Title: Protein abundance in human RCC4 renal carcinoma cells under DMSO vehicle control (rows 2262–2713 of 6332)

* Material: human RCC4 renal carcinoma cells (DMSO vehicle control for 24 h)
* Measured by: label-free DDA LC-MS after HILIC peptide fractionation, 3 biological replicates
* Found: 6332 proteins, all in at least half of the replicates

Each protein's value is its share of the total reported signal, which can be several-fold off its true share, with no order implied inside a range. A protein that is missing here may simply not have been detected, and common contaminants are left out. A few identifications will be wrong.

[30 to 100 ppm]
gene name	description
AACS	Acetoacetyl-CoA synthetase
ABHD10	Palmitoyl-protein thioesterase ABHD10, mitochondrial
ABT1	Activator of basal transcription 1
ACADSB	Short/branched chain specific acyl-CoA dehydrogenase, mitochondrial
ACY1	Aminoacylase-1
ADD1	Alpha-adducin
AFDN	Afadin
AGO3	Protein argonaute-3
AHCTF1	Protein ELYS
AIP	AH receptor-interacting protein
AKAP1	A-kinase anchor protein 1, mitochondrial
AKAP8	A-kinase anchor protein 8
ALAS1	5-aminolevulinate synthase, non-specific, mitochondrial
AMPH	Amphiphysin
ANAPC1	Anaphase-promoting complex subunit 1
ANKRD13A	Ankyrin repeat domain-containing protein 13A
ANKRD17	Ankyrin repeat domain-containing protein 17
AP3M1	AP-3 complex subunit mu-1
APC	Adenomatous polyposis coli protein
ARHGAP17	Rho GTPase-activating protein 17
ARHGEF1	Rho guanine nucleotide exchange factor 1
ARHGEF5	Rho guanine nucleotide exchange factor 5
ARMC6	Armadillo repeat-containing protein 6
ARPC1A	Actin-related protein 2/3 complex subunit 1A
ARPP19	cAMP-regulated phosphoprotein 19
ASAH1	Acid ceramidase
ATE1	Arginyl-tRNA--protein transferase 1
ATG3	Ubiquitin-like-conjugating enzyme ATG3
ATP13A1	Endoplasmic reticulum transmembrane helix translocase
ATRN	Attractin
ATXN2	Ataxin-2
B4GALT1	Beta-1,4-galactosyltransferase 1
BABAM2	BRISC and BRCA1-A complex member 2
BCAP29	B-cell receptor-associated protein 29
BCKDK	Branched-chain alpha-ketoacid dehydrogenase kinase
BET1	BET1 homolog
BPHL	Serine hydrolase BPHL
BPNT1	3'(2'),5'-bisphosphate nucleotidase 1
BROX	BRO1 domain-containing protein BROX
BTBD2	BTB/POZ domain-containing protein 2
BTBD8	BTB/POZ domain-containing protein 8
C11orf54	Ester hydrolase C11orf54
CAB39	Calcium-binding protein 39
CAMK2D	Calcium/calmodulin-dependent protein kinase type II subunit delta
CARD10	Caspase recruitment domain-containing protein 10
CARMIL1	F-actin-uncapping protein LRRC16A
CASP3	Caspase-3
CCAR1	Cell division cycle and apoptosis regulator protein 1
CCDC124	Coiled-coil domain-containing protein 124
CCDC86	Coiled-coil domain-containing protein 86
CCDC93	Coiled-coil domain-containing protein 93
CD2BP2	CD2 antigen cytoplasmic tail-binding protein 2
CDC26	Anaphase-promoting complex subunit CDC26
CDC42EP4	Cdc42 effector protein 4
CDK2	Cyclin-dependent kinase 2
CDK5	Cyclin-dependent kinase 5
CDK5RAP3	CDK5 regulatory subunit-associated protein 3
CEP250	Centrosome-associated protein CEP250
CEP290	Centrosomal protein of 290 kDa
CEP89	Centrosomal protein of 89 kDa
CERS6	Ceramide synthase 6
CGNL1	Cingulin-like protein 1
CHERP	Calcium homeostasis endoplasmic reticulum protein
CHMP2B	Charged multivesicular body protein 2b
CLPTM1L	Lipid scramblase CLPTM1L
CMC1	COX assembly mitochondrial protein homolog
CMTR1	Cap-specific mRNA (nucleoside-2'-O-)-methyltransferase 1
COA3	Cytochrome c oxidase assembly factor 3 homolog, mitochondrial
COG3	Conserved oligomeric Golgi complex subunit 3
COL14A1	Collagen alpha-1(XIV) chain
COL18A1	Collagen alpha-1(XVIII) chain
COPS2	COP9 signalosome complex subunit 2
CORO7	Coronin-7
COX6A1	Cytochrome c oxidase subunit 6A1, mitochondrial
CPD	Carboxypeptidase D
CPSF3	Cleavage and polyadenylation specificity factor subunit 3
CPSF7	Cleavage and polyadenylation specificity factor subunit 7
CRIP2	Cysteine-rich protein 2
CRTC2	CREB-regulated transcription coactivator 2
CSNK1A1	Casein kinase I isoform alpha
CSTF1	Cleavage stimulation factor subunit 1
CTBP2	C-terminal-binding protein 2
CTNNBL1	Beta-catenin-like protein 1
CUL2	Cullin-2
CUL3	Cullin-3
CUL4A	Cullin-4A
CUL7	Cullin-7
CYB5R1	NADH-cytochrome b5 reductase 1
CYRIA	CYFIP-related Rac1 interactor A
CZIB	CXXC motif containing zinc binding protein
DARS2	Aspartate--tRNA ligase, mitochondrial
DBR1	Lariat debranching enzyme
DDX23	Probable ATP-dependent RNA helicase DDX23
DDX41	Probable ATP-dependent RNA helicase DDX41
DDX50	ATP-dependent RNA helicase DDX50
DEGS1	Sphingolipid delta(4)-desaturase DES1
DHFR	Dihydrofolate reductase
DIABLO	Diablo IAP-binding mitochondrial protein
DICER1	Endoribonuclease Dicer
DIS3	Exosome complex exonuclease RRP44
DNAJB6	DnaJ homolog subfamily B member 6
DNAJC9	DnaJ homolog subfamily C member 9
DNPEP	Aspartyl aminopeptidase
DPH5	Diphthine methyl ester synthase
DPP7	Dipeptidyl peptidase 2
DRG2	Developmentally-regulated GTP-binding protein 2
ECHDC1	Ethylmalonyl-CoA decarboxylase
EHD3	EH domain-containing protein 3
EHHADH	Peroxisomal bifunctional enzyme
EIF1AD	Probable RNA-binding protein EIF1AD
EIF2B2	Translation initiation factor eIF2B subunit beta
EIF2B5	Translation initiation factor eIF2B subunit epsilon
EIF4E2	Eukaryotic translation initiation factor 4E type 2
ELAC2	Zinc phosphodiesterase ELAC protein 2
EMC1	ER membrane protein complex subunit 1
EML4	Echinoderm microtubule-associated protein-like 4
EPG5	Ectopic P granules protein 5 homolog
EPPK1	Epiplakin
EPS15L1	Epidermal growth factor receptor substrate 15-like 1
EXOC4	Exocyst complex component 4
F3	Tissue factor
FAH	Fumarylacetoacetase
FAM120C	Constitutive coactivator of PPAR-gamma-like protein 2
FAM3C	Protein FAM3C
FAM98A	Protein FAM98A
FASTKD5	FAST kinase domain-containing protein 5, mitochondrial
FGF2	Fibroblast growth factor 2
FIP1L1	Pre-mRNA 3'-end-processing factor FIP1
FKBP8	Peptidyl-prolyl cis-trans isomerase FKBP8
FMNL2	Formin-like protein 2
FMR1	Fragile X messenger ribonucleoprotein 1
FN3KRP	Ketosamine-3-kinase
FNTA	Protein farnesyltransferase/geranylgeranyltransferase type-1 subunit alpha
FOXK1	Forkhead box protein K1
FXR2	RNA-binding protein FXR2
FYTTD1	UAP56-interacting factor
GABARAPL2	Gamma-aminobutyric acid receptor-associated protein-like 2
GALNT14	Polypeptide N-acetylgalactosaminyltransferase 14
GATD1	Glutamine amidotransferase-like class 1 domain-containing protein 1
GCA	Grancalcin
GCSH	Glycine cleavage system H protein, mitochondrial
GDI1	Rab GDP dissociation inhibitor alpha
GEMIN5	Gem-associated protein 5
GFM1	Elongation factor G, mitochondrial
GFRA1	GDNF family receptor alpha-1
GGH	Gamma-glutamyl hydrolase
GIGYF2	GRB10-interacting GYF protein 2
GLDC	Glycine dehydrogenase (decarboxylating), mitochondrial
GLRX5	Glutaredoxin-related protein 5, mitochondrial
GLYR1	Cytokine-like nuclear factor N-PAC
GOLGA2	Golgin subfamily A member 2
GOLGB1	Golgin subfamily B member 1
GOLM1	Golgi membrane protein 1
GOSR2	Golgi SNAP receptor complex member 2
GPAM	Glycerol-3-phosphate acyltransferase 1, mitochondrial
GPC6	Glypican-6
GPD2	Glycerol-3-phosphate dehydrogenase, mitochondrial
GRPEL2	GrpE protein homolog 2, mitochondrial
GRWD1	Glutamate-rich WD repeat-containing protein 1
GYG1	Glycogenin-1
H6PD	GDH/6PGL endoplasmic bifunctional protein
HACD2	Very-long-chain (3R)-3-hydroxyacyl-CoA dehydratase 2
HAGH	Hydroxyacylglutathione hydrolase, mitochondrial
HDAC6	Protein deacetylase HDAC6
HERC4	Probable E3 ubiquitin-protein ligase HERC4
HMGCL	Hydroxymethylglutaryl-CoA lyase, mitochondrial
HMGN3	High mobility group nucleosome-binding domain-containing protein 3
HNRNPH2	Heterogeneous nuclear ribonucleoprotein H2
HOGA1	4-hydroxy-2-oxoglutarate aldolase, mitochondrial
HSPA12A	Heat shock 70 kDa protein 12A
HSPA4L	Heat shock 70 kDa protein 4L
IDI1	Isopentenyl-diphosphate Delta-isomerase 1
IFI35	Interferon-induced 35 kDa protein
IKBKB	Inhibitor of nuclear factor kappa-B kinase subunit beta
IMUP	Immortalization up-regulated protein
INTS14	Integrator complex subunit 14
IPO9	Importin-9
ISG15	Ubiquitin-like protein ISG15
ITGA5	Integrin alpha-5
ITGB5	Integrin beta-5
ITPR3	Inositol 1,4,5-trisphosphate-gated calcium channel ITPR3
JAK1	Tyrosine-protein kinase JAK1
KIAA1217	Sickle tail protein homolog
KIF1C	Kinesin-like protein KIF1C
KLC2	Kinesin light chain 2
KLHL42	Kelch-like protein 42
LAMB4	Laminin subunit beta-4
LANCL1	Glutathione S-transferase LANCL1
LARP4B	La-related protein 4B
LDLR	Low-density lipoprotein receptor
LIMD1	LIM domain-containing protein 1
LMCD1	LIM and cysteine-rich domains protein 1
LRRC41	Leucine-rich repeat-containing protein 41
LRRFIP2	Leucine-rich repeat flightless-interacting protein 2
LUC7L	Putative RNA-binding protein Luc7-like 1
LUC7L3	Luc7-like protein 3
LYAR	Cell growth-regulating nucleolar protein
LYST	Lysosomal-trafficking regulator
MAPK3	Mitogen-activated protein kinase 3
MCCC2	Methylcrotonoyl-CoA carboxylase beta chain, mitochondrial
MECP2	Methyl-CpG-binding protein 2
MED18	Mediator of RNA polymerase II transcription subunit 18
METTL15	12S rRNA N(4)-cytidine methyltransferase METTL15
MFF	Mitochondrial fission factor
MGRN1	E3 ubiquitin-protein ligase MGRN1
MIA3	Transport and Golgi organization protein 1 homolog
MME	Neprilysin
MMP14	Matrix metalloproteinase-14
MMS19	MMS19 nucleotide excision repair protein homolog
MMUT	Methylmalonyl-CoA mutase, mitochondrial
MPDU1	Mannose-P-dolichol utilization defect 1 protein
MPDZ	Multiple PDZ domain protein
MPZL1	Myelin protein zero-like protein 1
MRPL11	Large ribosomal subunit protein uL11m
MRPL3	Large ribosomal subunit protein uL3m
MRPL32	Large ribosomal subunit protein bL32m
MRPL39	Large ribosomal subunit protein mL39
MRPL4	Large ribosomal subunit protein uL4m
MRPL48	Large ribosomal subunit protein mL48
MRPS18B	Small ribosomal subunit protein mS40
MRPS2	Small ribosomal subunit protein uS2m
MRPS22	Small ribosomal subunit protein mS22
MRPS25	Small ribosomal subunit protein mS25
MRPS34	Small ribosomal subunit protein mS34
MRPS5	Small ribosomal subunit protein uS5m
MRPS7	Small ribosomal subunit protein uS7m
MRPS9	Small ribosomal subunit protein uS9m
MRTO4	mRNA turnover protein 4 homolog
MT-ATP6	ATP synthase F(0) complex subunit a
MT-CO3	Cytochrome c oxidase subunit 3
MTF2	Metal-response element-binding transcription factor 2
MTHFS	5-formyltetrahydrofolate cyclo-ligase
MTX1	Metaxin-1
MYO9A	Unconventional myosin-IXa
NACA4P	Putative nascent polypeptide-associated complex subunit alpha-like protein
NAE1	NEDD8-activating enzyme E1 regulatory subunit
NAXE	NAD(P)H-hydrate epimerase
NCOA4	Nuclear receptor coactivator 4
NDE1	Nuclear distribution protein nudE homolog 1
NDUFA13	NADH dehydrogenase [ubiquinone] 1 alpha subcomplex subunit 13
NDUFA7	NADH dehydrogenase [ubiquinone] 1 alpha subcomplex subunit 7
NDUFA9	NADH dehydrogenase [ubiquinone] 1 alpha subcomplex subunit 9, mitochondrial
NDUFB10	NADH dehydrogenase [ubiquinone] 1 beta subcomplex subunit 10
NDUFB4	NADH dehydrogenase [ubiquinone] 1 beta subcomplex subunit 4
NDUFS4	NADH dehydrogenase [ubiquinone] iron-sulfur protein 4, mitochondrial
NDUFS8	NADH dehydrogenase [ubiquinone] iron-sulfur protein 8, mitochondrial
NDUFV2	NADH dehydrogenase [ubiquinone] flavoprotein 2, mitochondrial
NECAP2	Adaptin ear-binding coat-associated protein 2
NEK9	Serine/threonine-protein kinase Nek9
NEMF	Ribosome quality control complex subunit NEMF
NENF	Neudesin
NFS1	Cysteine desulfurase
NHLRC2	NHL repeat-containing protein 2
NHP2	H/ACA ribonucleoprotein complex subunit 2
NHSL3	NHS-like protein 3
NIF3L1	NIF3-like protein 1
NIPSNAP2	Protein NipSnap homolog 2
NKRF	NF-kappa-B-repressing factor
NLE1	Notchless protein homolog 1
NMD3	60S ribosomal export protein NMD3
NOL9	Polynucleotide 5'-hydroxyl-kinase NOL9
NRDC	Nardilysin
NT5E	5'-nucleotidase
NTPCR	Cancer-related nucleoside-triphosphatase
NUBP2	Cytosolic Fe-S cluster assembly factor NUBP2
NUCB2	Nucleobindin-2
NUDCD3	NudC domain-containing protein 3
NUDT19	Acyl-coenzyme A diphosphatase NUDT19
NUP133	Nuclear pore complex protein Nup133
NUP160	Nuclear pore complex protein Nup160
NUP210	Nuclear pore membrane glycoprotein 210
NUP88	Nuclear pore complex protein Nup88
OPTN	Optineurin
OSTF1	Osteoclast-stimulating factor 1
P3H2	Prolyl 3-hydroxylase 2
PABPN1	Polyadenylate-binding protein 2
PACS1	Phosphofurin acidic cluster sorting protein 1
PACS2	Phosphofurin acidic cluster sorting protein 2
PAK1IP1	p21-activated protein kinase-interacting protein 1
PAK4	Serine/threonine-protein kinase PAK 4
PARD3	Partitioning defective 3 homolog
PCK2	Phosphoenolpyruvate carboxykinase [GTP], mitochondrial
PCYT1A	Choline-phosphate cytidylyltransferase A
PDCL3	Phosducin-like protein 3
PDE12	2',5'-phosphodiesterase 12
PDP1	[Pyruvate dehydrogenase [acetyl-transferring]]-phosphatase 1, mitochondrial
PELP1	Proline-, glutamic acid- and leucine-rich protein 1
PFDN1	Prefoldin subunit 1
PGP	Glycerol-3-phosphate phosphatase
PHF6	PHD finger protein 6
PHLDB2	Pleckstrin homology-like domain family B member 2
PHPT1	14 kDa phosphohistidine phosphatase
PIGK	GPI-anchor transamidase
PIP4K2A	Phosphatidylinositol 5-phosphate 4-kinase type-2 alpha
PIP4K2B	Phosphatidylinositol 5-phosphate 4-kinase type-2 beta
PIP4K2C	Phosphatidylinositol 5-phosphate 4-kinase type-2 gamma
PITPNM1	Membrane-associated phosphatidylinositol transfer protein 1
PKN2	Serine/threonine-protein kinase N2
PLD3	5'-3' exonuclease PLD3
PLEKHF1	Pleckstrin homology domain-containing family F member 1
PNPT1	Polyribonucleotide nucleotidyltransferase 1, mitochondrial
POLDIP3	Polymerase delta-interacting protein 3
POLR1C	DNA-directed RNA polymerases I and III subunit RPAC1
POLR1D	DNA-directed RNA polymerases I and III subunit RPAC2
POLR1G	DNA-directed RNA polymerase I subunit RPA34
PPA2	Inorganic pyrophosphatase 2, mitochondrial
PPCS	Phosphopantothenate--cysteine ligase
PPFIBP1	Liprin-beta-1
PPHLN1	Periphilin-1
PPP1R3D	Protein phosphatase 1 regulatory subunit 3D
PPP1R9B	Neurabin-2
PPP5C	Serine/threonine-protein phosphatase 5
PPT1	Palmitoyl-protein thioesterase 1
PRC1	Protein regulator of cytokinesis 1
PRKCA	Protein kinase C alpha type
PRP4K	Serine/threonine-protein kinase PRP4 homolog
PRPF31	U4/U6 small nuclear ribonucleoprotein Prp31
PRPF38A	Pre-mRNA-splicing factor 38A
PRPF4	U4/U6 small nuclear ribonucleoprotein Prp4
PSMB8	Proteasome subunit beta type-8
PSMG1	Proteasome assembly chaperone 1
PSPC1	Paraspeckle component 1
PSPH	Phosphoserine phosphatase
PTBP3	Polypyrimidine tract-binding protein 3
PTGFRN	Prostaglandin F2 receptor negative regulator
PTPN11	Tyrosine-protein phosphatase non-receptor type 11
PTPN12	Tyrosine-protein phosphatase non-receptor type 12
PTPRJ	Receptor-type tyrosine-protein phosphatase eta
PUDP	Pseudouridine-5'-phosphatase
PWP1	Periodic tryptophan protein 1 homolog
QPCTL	Glutaminyl-peptide cyclotransferase-like protein
QTRT1	Queuine tRNA-ribosyltransferase catalytic subunit 1
RAB21	Ras-related protein Rab-21
RAB3GAP2	Rab3 GTPase-activating protein non-catalytic subunit
RAB5A	Ras-related protein Rab-5A
RAB5B	Ras-related protein Rab-5B
RABEP1	Rab GTPase-binding effector protein 1
RAP1A	Ras-related protein Rap-1A
RAP1GDS1	Rap1 GTPase-GDP dissociation stimulator 1
RASA3	Ras GTPase-activating protein 3
RBM10	RNA-binding protein 10
RBPMS	RNA-binding protein with multiple splicing
RCL1	RNA 3'-terminal phosphate cyclase-like protein
RDH11	Retinol dehydrogenase 11
REXO2	Oligoribonuclease, mitochondrial
RFC2	Replication factor C subunit 2
RFTN1	Raftlin
RIF1	Telomere-associated protein RIF1
RIN1	Ras and Rab interactor 1
RNF20	E3 ubiquitin-protein ligase BRE1A
RP2	Protein XRP2
RPAP3	RNA polymerase II-associated protein 3
RPE	Ribulose-phosphate 3-epimerase
RPRD1B	Regulation of nuclear pre-mRNA domain-containing protein 1B
RPS29	Small ribosomal subunit protein uS14
RRAGC	Ras-related GTP-binding protein C
RRP7A	Ribosomal RNA-processing protein 7 homolog A
RRP9	U3 small nucleolar RNA-interacting protein 2
RSRC2	Arginine/serine-rich coiled-coil protein 2
RWDD1	RWD domain-containing protein 1
SCAMP3	Secretory carrier-associated membrane protein 3
SCAMP4	Secretory carrier-associated membrane protein 4
SCCPDH	Saccharopine dehydrogenase-like oxidoreductase
SCD	Stearoyl-CoA desaturase
SCRIB	Protein scribble homolog
SDC2	Syndecan-2
SDC4	Syndecan-4
SEC11C	Signal peptidase complex catalytic subunit SEC11C
SH3GLB1	Endophilin-B1
SKIC8	Superkiller complex protein 8
SLC25A23	Mitochondrial adenyl nucleotide antiporter SLC25A23
SLC29A1	Equilibrative nucleoside transporter 1
SLC43A3	Equilibrative nucleobase transporter 1
SLC4A1AP	Kanadaptin
SLCO4A1	Solute carrier organic anion transporter family member 4A1
SMAP1	Stromal membrane-associated protein 1
SMARCA4	SWI/SNF-related matrix-associated actin-dependent regulator of chromatin subfamily A member 4
SMC1B	Structural maintenance of chromosomes protein 1B
SMC2	Structural maintenance of chromosomes protein 2
SMG1	Serine/threonine-protein kinase SMG1
SMU1	WD40 repeat-containing protein SMU1
SMYD5	Protein-lysine N-trimethyltransferase SMYD5
SNX1	Sorting nexin-1
SNX5	Sorting nexin-5
SPTLC1	Serine palmitoyltransferase 1
SPTLC2	Serine palmitoyltransferase 2
SPTY2D1	Protein SPT2 homolog
STAM2	Signal transducing adapter molecule 2
STARD3	StAR-related lipid transfer protein 3
STAT2	Signal transducer and activator of transcription 2
STK38	Serine/threonine-protein kinase 38
SUCLA2	Succinate--CoA ligase [ADP-forming] subunit beta, mitochondrial
SUGP1	SURP and G-patch domain-containing protein 1
SUN1	SUN domain-containing protein 1
SVIL	Supervillin
SYT13	Synaptotagmin-13
SZRD1	SUZ RNA-binding domain-containing
TAP1	Antigen peptide transporter 1
TARS2	Threonine--tRNA ligase, mitochondrial
TAX1BP1	Tax1-binding protein 1
TBC1D15	TBC1 domain family member 15
TBC1D5	TBC1 domain family member 5
TCERG1	Transcription elongation regulator 1
TFAM	Transcription factor A, mitochondrial
THOC1	THO complex subunit 1
THOC6	THO complex subunit 6
TIAL1	Nucleolysin TIAR
TIMM8A	Mitochondrial import inner membrane translocase subunit Tim8 A
TIMM9	Mitochondrial import inner membrane translocase subunit Tim9
TINAGL1	Tubulointerstitial nephritis antigen-like
TMA7	Translation machinery-associated protein 7
TMEM230	Transmembrane protein 230
TMEM41B	Transmembrane protein 41B
TPMT	Thiopurine S-methyltransferase
TRAPPC5	Trafficking protein particle complex subunit 5
TRIM26	Tripartite motif-containing protein 26
TRIOBP	TRIO and F-actin-binding protein
TRIR	Telomerase RNA component interacting RNase
TSG101	Tumor susceptibility gene 101 protein
TSPO	Translocator protein
TTC28	Tetratricopeptide repeat protein 28
UBE2C	Ubiquitin-conjugating enzyme E2 C
UBE2O	(E3-independent) E2 ubiquitin-conjugating enzyme
UBE2V2	Ubiquitin-conjugating enzyme E2 variant 2
UBE2Z	Ubiquitin-conjugating enzyme E2 Z
UBLCP1	Ubiquitin-like domain-containing CTD phosphatase 1
UBR5	E3 ubiquitin-protein ligase UBR5
UBXN7	UBX domain-containing protein 7
UNC45A	Protein unc-45 homolog A
UQCC2	Ubiquinol-cytochrome c reductase complex assembly factor 2
URB1	Nucleolar pre-ribosomal-associated protein 1
URI1	Unconventional prefoldin RPB5 interactor 1
USP36	Ubiquitin carboxyl-terminal hydrolase 36
UXS1	UDP-glucuronic acid decarboxylase 1
VAMP8	Vesicle-associated membrane protein 8
WASHC5	WASH complex subunit 5
WASL	Actin nucleation-promoting factor WASL
WBP11	WW domain-binding protein 11
WDR18	WD repeat-containing protein 18
WDR5	WD repeat-containing protein 5
XRN1	5'-3' exoribonuclease 1
YAF2	YY1-associated factor 2
YLPM1	YLP motif-containing protein 1
YTHDF2	YTH domain-containing family protein 2
ZFAND6	AN1-type zinc finger protein 6
ZMYND8	MYND-type zinc finger-containing chromatin reader ZMYND8
ZNF326	DBIRD complex subunit ZNF326
ZNF512	Zinc finger protein 512
ZNF8	Zinc finger protein 8
ZNF800	Zinc finger protein 800
ZPR1	Zinc finger protein ZPR1
ZW10	Centromere/kinetochore protein zw10 homolog